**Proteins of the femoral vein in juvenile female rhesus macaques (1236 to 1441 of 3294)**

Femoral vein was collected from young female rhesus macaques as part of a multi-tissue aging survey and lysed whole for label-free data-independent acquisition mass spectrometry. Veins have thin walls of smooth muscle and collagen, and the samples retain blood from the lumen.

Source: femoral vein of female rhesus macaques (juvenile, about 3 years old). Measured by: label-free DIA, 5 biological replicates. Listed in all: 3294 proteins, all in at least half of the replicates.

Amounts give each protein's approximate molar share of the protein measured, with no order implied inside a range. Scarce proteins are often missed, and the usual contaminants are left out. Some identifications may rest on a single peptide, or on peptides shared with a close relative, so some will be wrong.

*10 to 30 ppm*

| gene or accession | protein name |
| --- | --- |
| CD151 | Tetraspanin |
| COL8A1 | Collagen type VIII alpha 1 chain |
| CSNK2B | Casein kinase II subunit beta |
| F7C7P2 |  |
| NDUFB10 | NADH dehydrogenase [ubiquinone] 1 beta subcomplex subunit 10 |
| PCBD1 | Pterin-4-alpha-carbinolamine dehydratase |
| SRSF7 | Serine and arginine rich splicing factor 7 |

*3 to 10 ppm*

| gene or accession | protein name |
| --- | --- |
| A0A0H4LFP0 | Immunglobulin light chain variable region |
| A0A0H4LVG0 | Immunglobulin light chain variable region |
| A0A1D5Q0H3 |  |
| A0A1D5Q1D2 |  |
| A0A1D5Q231 |  |
| A0A1D5Q4F9 |  |
| A0A1D5Q5K9 |  |
| A0A1D5Q750 |  |
| A0A1D5Q761 |  |
| A0A1D5Q8V1 |  |
| A0A1D5QAT5 |  |
| A0A1D5QBE0 |  |
| A0A1D5QEU0 |  |
| A0A1D5QFV4 |  |
| A0A1D5QG24 |  |
| A0A1D5QGA4 |  |
| A0A1D5QGA7 |  |
| A0A1D5QGI7 |  |
| A0A1D5QTJ7 |  |
| A0A1D5QUI1 |  |
| A0A1D5R167 |  |
| A0A1D5R6T2 |  |
| A0A1D5R6V8 |  |
| A0A1D5R749 |  |
| A0A1D5R7B1 |  |
| A0A1D5R848 |  |
| A0A1D5RDT9 |  |
| A0A1D5RE67 |  |
| A0A1D5REY6 |  |
| A0A1D5RF14 |  |
| A0A1D5RH63 |  |
| A0N065 | Coagulation factor X |
| ABCE1 | ATP-binding cassette sub-family E member 1 |
| ABHD16A | Phosphatidylserine lipase ABHD16A |
| ABLIM1 | Actin-binding LIM protein 1 isoform b |
| ACADVL | Very long-chain specific acyl-CoA dehydrogenase, mitochondrial |
| ACLY | ATP-citrate synthase |
| ADSL | Adenylosuccinate lyase |
| AGL | Glycogen debranching enzyme |
| AHNAK2 | Protein AHNAK2 |
| AIP | peptidylprolyl isomerase |
| ALAD | Delta-aminolevulinic acid dehydratase |
| AP2A1 | AP-2 complex subunit alpha |
| AP2A2 | AP-2 complex subunit alpha |
| AP2B1 | AP complex subunit beta |
| ARHGAP45 | Rho GTPase-activating protein 45 |
| ARHGEF10L | Rho guanine nucleotide exchange factor 10-like protein |
| ATAD3A | ATPase family AAA domain-containing protein 3B |
| ATP6V1A | V-type proton ATPase catalytic subunit A |
| BASP1 | Brain abundant membrane attached signal protein 1 |
| BIN1 | Bridging integrator 1 |
| C1QB | Complement C1q B chain |
| C1QTNF5 | Complement C1q tumor necrosis factor-related protein 5 |
| C6 | Complement component C6 |
| CACYBP | Calcyclin-binding protein |
| CHMP4B | Charged multivesicular body protein 4B |
| CILP | Cartilage intermediate layer protein 1 |
| CNDP1 | Cytosolic non-specific dipeptidase |
| COPB1 | Coatomer subunit beta |
| CST3 | Cystatin-C |
| DBN1 | Drebrin |
| DCTN3 | Dynactin subunit 3 |
| DNAJB1 | DnaJ heat shock protein family (Hsp40) member B1 |
| DNAJB4 | DnaJ heat shock protein family (Hsp40) member B4 |
| DYNLL1 | Dynein light chain |
| EFEMP2 | EGF-containing fibulin-like extracellular matrix protein 2 |
| EGK_00031 | Hepatocyte growth factor activator serine protease |
| EGK_01461 | Spectrin alpha chain, erythrocytic 1 |
| EGK_01803 | ADP-ribosylation factor-like protein 8A |
| EGK_02838 | Ig-like domain-containing protein |
| EGK_04516 | La ribonucleoprotein |
| EGK_04742 | Isocitrate dehydrogenase [NADP] |
| EGK_09989 | Far upstream element-binding protein 2 |
| EGK_10649 | Transforming growth factor beta |
| EGK_12234 | Platelet glycoprotein V |
| EGK_17842 | Protein unc-45 homolog A |
| EGK_19779 | Serglycin |
| EGK_20889 | Malignant T cell-amplified sequence 1 |
| EGK_21273 | Ig-like domain-containing protein |
| EGK_21416 | von Willebrand factor A domain-containing protein 1 |
| EGK_21465 | Large ribosomal subunit protein eL33 |
| EIF2S1 | Eukaryotic translation initiation factor 2 subunit 1 |
| ELAVL1 | ELAV-like protein |
| ELN | Elastin |
| ENSA | Alpha-endosulfine |
| ERN1 | Serine/threonine-protein kinase/endoribonuclease IRE1 |
| F1D893 | Anti-quaternary epitope monoclonal antibody light chain |
| F6QDT4 |  |
| F6QL03 |  |
| F6R3N5 |  |
| F6RSH7 |  |
| F6V585 |  |
| F6W0F3 | Large ribosomal subunit protein eL34 |
| F6W4Z5 |  |
| F6ZD52 |  |
| F7BA16 |  |
| F7BC73 | 15-oxoprostaglandin 13-reductase |
| F7C7H6 |  |
| F7EJZ8 |  |
| F7ERJ8 |  |
| F7FBU3 |  |
| F7G5W7 |  |
| F7GF13 |  |
| F7GX08 |  |
| F7GXQ7 |  |
| F7H3V2 |  |
| F7HAK4 |  |
| FABP5 | Fatty acid binding protein 5 |
| FAH | Fumarylacetoacetase |
| FBXO7 | F-box only protein 7 |
| FN3KRP | protein-ribulosamine 3-kinase |
| GALK1 | Galactokinase |
| GET3 | Guided entry of tail-anchored proteins factor 3, ATPase |
| GMFG | Glia maturation factor |
| GMPPB | Mannose-1-phosphate guanylyltransferase catalytic subunit beta |
| GUCY1A1 | Guanylate cyclase soluble subunit alpha-1 |
| GUCY1B1 | Guanylate cyclase soluble subunit beta-1 |
| GYG1 | glycogenin glucosyltransferase |
| HARS1 | Histidine--tRNA ligase, cytoplasmic |
| HCLS1 | Hematopoietic lineage cell-specific protein |
| HIBCH | 3-hydroxyisobutyryl-CoA hydrolase |
| HM13 | Histocompatibility minor 13 |
| HNMT | Histamine N-methyltransferase |
| HNRNPL | Heteroous nuclear ribonucleoprotein L |
| HRSP12 | 2-iminobutanoate/2-iminopropanoate deaminase |
| HSD17B11 | Estradiol 17-beta-dehydrogenase 11 |
| HSPA1A | Heat shock 70 kDa protein 1A/1B |
| I2CYY2 |  |
| IDH3B | Isocitrate dehydrogenase [NAD] subunit, mitochondrial |
| IGF2R | Cation-independent mannose-6-phosphate receptor |
| ISLR | Immunoglobulin superfamily containing leucine-rich repeat protein |
| ITGA9 | Integrin alpha-9 |
| LCP1 | Lymphocyte cytosolic protein 1 |
| LMNB1 | Lamin B1 |
| LNPK | Endoplasmic reticulum junction formation protein lunapark |
| LOC695267 | Supervillin |
| LOC706634 | glutathione transferase |
| LOC714514 | Complement C3 |
| LOC716188 | Nipsnap homolog 3B |
| Mamu-B | MHC class I antigen |
| MAP3K3 | mitogen-activated protein kinase kinase kinase |
| MATN2 | Matrilin-2 |
| MECP2 | Methyl-CpG-binding protein 2 |
| MSRB3 | L-methionine (R)-S-oxide reductase |
| NCK2 | Cytoplasmic protein |
| NCKAP1 | Nck-associated protein 1 |
| NDUFA5 | NADH dehydrogenase [ubiquinone] 1 alpha subcomplex subunit 5 |
| NHLRC2 | NHL repeat-containing protein 2 |
| NXN | Nucleoredoxin |
| OTUB1 | Ubiquitin thioesterase OTUB1 |
| OXSR1 | Serine/threonine-protein kinase OSR1 |
| PEPD | Xaa-Pro dipeptidase |
| PER1 | Period circadian regulator 1 |
| PFKL | 6-phosphofructokinase type B |
| PPP3CA | Serine/threonine-protein phosphatase |
| PRKCSH | Glucosidase 2 subunit beta |
| PSMC4 | 26S proteasome regulatory subunit 6B |
| PSMD6 | 26S proteasome non-ATPase regulatory subunit 6 |
| PTGDS | Prostaglandin-H2 D-isomerase |
| PYGL | Alpha-1,4 glucan phosphorylase |
| RALB | small monomeric GTPase |
| RAP2B | Ras-related protein Rap-2 |
| ROCK2 | Rho-associated protein kinase |
| RPIA | Ribose-5-phosphate isomerase |
| RPL10 | Ribosomal protein L10 |
| RPL5 | Large ribosomal subunit protein uL18 |
| RPLP2 | Large ribosomal subunit protein P2 |
| RPS11 | Small ribosomal subunit protein uS17 |
| RRBP1 | Ribosome-binding protein 1 |
| RTN3 | Reticulon |
| S100A9 | Protein S100 |
| SEC22B | Vesicle-trafficking protein SEC22b |
| SEC31A | Protein transport protein Sec31A |
| SEPTIN6 | Septin |
| SFPQ | Splicing factor proline and glutamine rich |
| SGCE | Epsilon-sarcoglycan |
| SLK | non-specific serine/threonine protein kinase |
| SNRPB | Small nuclear ribonucleoprotein-associated protein |
| SNX1 | Sorting nexin-1 |
| SNX18 | Sorting nexin 18 |
| STAT3 | Signal transducer and activator of transcription |
| STX11 | Syntaxin-11 |
| SUB1 | Activated RNA polymerase II transcriptional coactivator p15 |
| SUCLA2 | Succinate--CoA ligase [ADP-forming] subunit beta, mitochondrial |
| TBCE | Tubulin-specific chaperone E |
| TIMM13 | Mitochondrial import inner membrane translocase subunit |
| TMX4 | Thioredoxin related transmembrane protein 4 |
| TPP2 | Tripeptidyl-peptidase 2 |
| TRIP6 | Thyroid hormone receptor interactor 6 |
| TSC22D4 | TSC22 domain family member 4 |
| TSPAN9 | Tetraspanin-9 |
| TST | Sulfurtransferase |
| TWF2 | Twinfilin actin binding protein 2 |
| TXNDC17 | Thioredoxin domain-containing protein 17 |
| UBE2I | Ubiquitin conjugating enzyme E2 I |
| UBE2M | NEDD8-conjugating enzyme UBC12 |
| VPS4A | Beta-2-syntrophin |
| WARS1 | Solute carrier family 25 member 47 |
| YOD1 | Ubiquitin thioesterase OTU |